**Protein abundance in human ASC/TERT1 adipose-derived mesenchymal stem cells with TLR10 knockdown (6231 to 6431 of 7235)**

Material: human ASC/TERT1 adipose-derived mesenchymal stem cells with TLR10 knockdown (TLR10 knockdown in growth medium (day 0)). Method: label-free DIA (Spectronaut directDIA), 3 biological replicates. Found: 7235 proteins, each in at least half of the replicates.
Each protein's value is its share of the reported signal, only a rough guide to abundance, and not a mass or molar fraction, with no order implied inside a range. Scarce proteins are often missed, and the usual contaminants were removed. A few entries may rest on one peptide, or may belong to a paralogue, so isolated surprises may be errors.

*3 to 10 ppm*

| gene name | name |
| --- | --- |
| ABCD4 | Lysosomal cobalamin transporter ABCD4 |
| ABL1 | Tyrosine-protein kinase ABL1 |
| ACTR6 | Actin-related protein 6 |
| AEBP1 | Adipocyte enhancer-binding protein 1 |
| AMOTL1 | Angiomotin-like protein 1 |
| AMOTL2 | Angiomotin-like protein 2 |
| ANGEL2 | Protein angel homolog 2 |
| APBB2 | Amyloid beta precursor protein binding family B member 2 |
| APLF | Aprataxin and PNK-like factor |
| APLP2 | Amyloid beta precursor like protein 2 |
| ARMCX2 | Armadillo repeat-containing X-linked protein 2 |
| ATF2 | Cyclic AMP-dependent transcription factor ATF-2 |
| ATG16L2 | Protein Atg16l2 |
| BAIAP2L1 | BAR/IMD domain-containing adapter protein 2-like 1 |
| BAZ2A | Bromodomain adjacent to zinc finger domain protein 2A |
| BBS1 | BBSome complex member BBS1 |
| C18orf21 | UPF0711 protein C18orf21 |
| C1GALT1C1 | C1GALT1-specific chaperone 1 |
| C1orf50 | Uncharacterized protein C1orf50 |
| C9orf78 | Splicing factor C9orf78 |
| CANT1 | Soluble calcium-activated nucleotidase 1 |
| CASKIN2 | Caskin-2 |
| CCBE1 | Collagen and calcium-binding EGF domain-containing protein 1 |
| CCDC59 | Thyroid transcription factor 1-associated protein 26 |
| CCNT1 | Cyclin-T1 |
| CD9 | CD9 antigen |
| CDK1 | Cyclin-dependent kinase 1 |
| CDK7 | Cyclin-dependent kinase 7 |
| CECR2 | Chromatin remodeling regulator CECR2 |
| CENPK | Centromere protein K |
| CEP20 | Centrosomal protein 20 |
| CFAP97 | Cilia- and flagella-associated protein 97 |
| CHSY1 | Chondroitin sulfate synthase 1 |
| CIAO3 | Cytosolic iron-sulfur assembly component 3 |
| CRADD | Death domain-containing protein CRADD |
| CTSF | Cathepsin F |
| CUEDC2 | CUE domain-containing protein 2 |
| CXXC1 | CXXC-type zinc finger protein 1 |
| CYP46A1 | Cholesterol 24-hydroxylase |
| DCAF10 | DDB1- and CUL4-associated factor 10 |
| DCAF11 | DDB1- and CUL4-associated factor 11 |
| DENND1A | DENN domain-containing protein 1A |
| DHX32 | Putative pre-mRNA-splicing factor ATP-dependent RNA helicase DHX32 |
| DHX34 | Probable ATP-dependent RNA helicase DHX34 |
| DNAH5 | Dynein axonemal heavy chain 5 |
| DOCK11 | Dedicator of cytokinesis protein 11 |
| DPF3 | Zinc finger protein DPF3 |
| DTNB | Dystrobrevin beta |
| EFCAB14 | EF-hand calcium-binding domain-containing protein 14 |
| EFEMP2 | EGF-containing fibulin-like extracellular matrix protein 2 |
| EMC9 | ER membrane protein complex subunit 9 |
| EMSY | BRCA2-interacting transcriptional repressor EMSY |
| ENTPD4 | Ectonucleoside triphosphate diphosphohydrolase 4 |
| ERBB2 | Receptor tyrosine-protein kinase erbB-2 |
| ESS2 | Splicing factor ESS-2 homolog |
| EXPH5 | Exophilin-5 |
| EYA3 | Protein phosphatase EYA3 |
| F8 | Coagulation factor VIII |
| FAM210A | Protein FAM210A |
| FAM76A | Protein FAM76A |
| FERMT1 | Fermitin family homolog 1 |
| FNIP1 | Folliculin-interacting protein 1 |
| FOXJ3 | Forkhead box protein J3 |
| FUNDC1 | FUN14 domain-containing protein 1 |
| FZD10 | Frizzled-10 |
| GAS1 | Growth arrest-specific protein 1 |
| GCFC2 | Intron Large complex component GCFC2 |
| GDF6 | Growth/differentiation factor 6 |
| GEMIN2 | Gem-associated protein 2 |
| GHDC | GH3 domain-containing protein |
| GLIPR1 | Glioma pathogenesis-related protein 1 |
| GORAB | RAB6-interacting golgin |
| GPAM | Glycerol-3-phosphate acyltransferase 1, mitochondrial |
| GPATCH4 | G patch domain-containing protein 4 |
| GRB10 | Growth factor receptor-bound protein 10 |
| H2AC21 | Histone H2A type 2-B |
| HECA | Headcase protein homolog |
| HMGN5 | High mobility group nucleosome-binding domain-containing protein 5 |
| IGFBP6 | Insulin-like growth factor-binding protein 6 |
| IGFN1 | Immunoglobulin-like and fibronectin type III domain-containing protein 1 |
| IL1RAPL2 | X-linked interleukin-1 receptor accessory protein-like 2 |
| ING1 | Inhibitor of growth protein 1 |
| JOSD2 | Josephin-2 |
| KCTD5 | BTB/POZ domain-containing protein KCTD5 |
| KMT2A | Histone-lysine N-methyltransferase 2A |
| KNDC1 | Kinase non-catalytic C-lobe domain-containing protein 1 |
| KRT18 | Keratin, type I cytoskeletal 18 |
| LDHD | Probable D-lactate dehydrogenase, mitochondrial |
| LMOD1 | Leiomodin-1 |
| LONP2 | Lon protease homolog 2, peroxisomal |
| LRP11 | Low-density lipoprotein receptor-related protein 11 |
| LRRC8C | Volume-regulated anion channel subunit LRRC8C |
| LZTR1 | Leucine-zipper-like transcriptional regulator 1 |
| MACO1 | Macoilin |
| MAFF | Transcription factor MafF |
| MAGED1 | Melanoma-associated antigen D1 |
| MAP2K5 | Dual specificity mitogen-activated protein kinase kinase 5 |
| MAP4K3 | Mitogen-activated protein kinase kinase kinase kinase 3 |
| MAPDA | N6-Methyl-AMP deaminase |
| MAPK7 | Mitogen-activated protein kinase 7 |
| MARF1 | Meiosis regulator and mRNA stability factor 1 |
| MAZ | Myc-associated zinc finger protein |
| MBIP | MAP3K12-binding inhibitory protein 1 |
| MDN1 | Midasin |
| MED6 | Mediator of RNA polymerase II transcription subunit 6 |
| MELTF | Melanotransferrin |
| MMP24OS | Protein MMP24OS |
| MPC2 | Mitochondrial pyruvate carrier 2 |
| MPPE1 | Metallophosphoesterase 1 |
| MRGBP | MRG/MORF4L-binding protein |
| NDST2 | Bifunctional heparan sulfate N-deacetylase/N-sulfotransferase 2 |
| NDUFS7 | NADH dehydrogenase [ubiquinone] iron-sulfur protein 7, mitochondrial |
| NEXN | Nexilin |
| NFX1 | Transcriptional repressor NF-X1 |
| NKIRAS1 | NF-kappa-B inhibitor-interacting Ras-like protein 1 |
| NPHP3 | Nephrocystin-3 |
| NSL1 | Kinetochore-associated protein NSL1 homolog |
| PAFAH2 | Platelet-activating factor acetylhydrolase 2, cytoplasmic |
| PCDH18 | Protocadherin-18 |
| PCF11 | Pre-mRNA cleavage complex 2 protein Pcf11 |
| PDE4A | 3',5'-cyclic-AMP phosphodiesterase 4A |
| PEX12 | Peroxisome assembly protein 12 |
| PHACTR4 | Phosphatase and actin regulator 4 |
| PHETA1 | Sesquipedalian-1 |
| PI4K2B | Phosphatidylinositol 4-kinase type 2-beta |
| PIAS2 | E3 SUMO-protein ligase PIAS2 |
| PIGB | GPI alpha-1,2-mannosyltransferase 3 |
| PLEKHA3 | Pleckstrin homology domain-containing family A member 3 |
| PLPP3 | Phospholipid phosphatase 3 |
| PLXNB1 | Plexin-B1 |
| POLE3 | DNA polymerase epsilon subunit 3 |
| POLR3E | DNA-directed RNA polymerase III subunit RPC5 |
| PRKG1 | cGMP-dependent protein kinase 1 |
| PTPRO | Receptor-type tyrosine-protein phosphatase O |
| RALGAPB | Ral GTPase-activating protein subunit beta |
| RBM45 | RNA-binding protein 45 |
| RBX1 | E3 ubiquitin-protein ligase RBX1 |
| RETREG2 | Reticulophagy regulator 2 |
| RHBDD3 | Rhomboid domain-containing protein 3 |
| RIOX2 | Ribosomal oxygenase 2 |
| RNASEH2B | Ribonuclease H2 subunit B |
| RNF25 | E3 ubiquitin-protein ligase RNF25 |
| ROBO1 | Roundabout homolog 1 |
| SHOC2 | Leucine-rich repeat protein SHOC-2 |
| SLC1A4 | Neutral amino acid transporter A |
| SLC25A52/SLC25A51 | Mitochondrial nicotinamide adenine dinucleotide transporter SLC25A52 |
| SLC26A10P | Putative solute carrier family 26 member 10P |
| SLC43A1 | Large neutral amino acids transporter small subunit 3 |
| SLC43A2 | Large neutral amino acids transporter small subunit 4 |
| SLC44A2 | Choline transporter-like protein 2 |
| SLIT3 | Slit homolog 3 protein |
| SMARCD3 | SWI/SNF-related matrix-associated actin-dependent regulator of chromatin subfamily D member 3 |
| SMG7 | Nonsense-mediated mRNA decay factor SMG7 |
| SMIM29 | Small integral membrane protein 29 |
| SMPDL3A | Cyclic GMP-AMP phosphodiesterase SMPDL3A |
| SMYD2 | N-lysine methyltransferase SMYD2 |
| SNX13 | Sorting nexin-13 |
| SNX21 | Sorting nexin-21 |
| SPAST | Spastin |
| SPHK1 | Sphingosine kinase 1 |
| SPINDOC | Spindlin interactor and repressor of chromatin-binding protein |
| SRCAP | Helicase SRCAP |
| SSBP3 | Single-stranded DNA-binding protein 3 |
| STOML1 | Stomatin-like protein 1 |
| SYNC | Syncoilin |
| SYVN1 | E3 ubiquitin-protein ligase synoviolin |
| TADA3 | Transcriptional adapter 3 |
| TAF5 | Transcription initiation factor TFIID subunit 5 |
| TAF6 | Transcription initiation factor TFIID subunit 6 |
| TBC1D2 | TBC1 domain family member 2A |
| TBC1D20 | TBC1 domain family member 20 |
| TBC1D8 | TBC1 domain family member 8 |
| TCEA2 | Transcription elongation factor A protein 2 |
| TCEA3 | Transcription elongation factor A protein 3 |
| TFPI | Tissue factor pathway inhibitor |
| TNFSF13B | Tumor necrosis factor ligand superfamily member 13B |
| TNK2 | Activated CDC42 kinase 1 |
| TNS1 | Tensin-1 |
| TREX1 | Three-prime repair exonuclease 1 |
| TSC22D3 | TSC22 domain family protein 3 |
| TSEN2 | tRNA-splicing endonuclease subunit Sen2 |
| TVP23C/TVP23B | Golgi apparatus membrane protein TVP23 homolog C |
| TXK | Tyrosine-protein kinase TXK |
| TYK2 | Non-receptor tyrosine-protein kinase TYK2 |
| TYSND1 | Peroxisomal leader peptide-processing protease |
| UNC5B | Netrin receptor UNC5B |
| VEZT | Vezatin |
| WBP4 | WW domain-binding protein 4 |
| WDSUB1 | WD repeat, SAM and U-box domain-containing protein 1 |
| WWC2 | Protein WWC2 |
| YAF2 | YY1-associated factor 2 |
| ZBTB21 | Zinc finger and BTB domain-containing protein 21 |
| ZBTB4 | Zinc finger and BTB domain-containing protein 4 |
| ZC3H12C | Probable ribonuclease ZC3H12C |
| ZDHHC8 | Palmitoyltransferase ZDHHC8 |
| ZER1 | Protein zer-1 homolog |
| ZFC3H1 | Zinc finger C3H1 domain-containing protein |
| ZHX1 | Zinc fingers and homeoboxes protein 1 |
| ZMIZ1 | Zinc finger MIZ domain-containing protein 1 |
| ZMYM1 | Zinc finger MYM-type protein 1 |
| ZNF24 | Zinc finger protein 24 |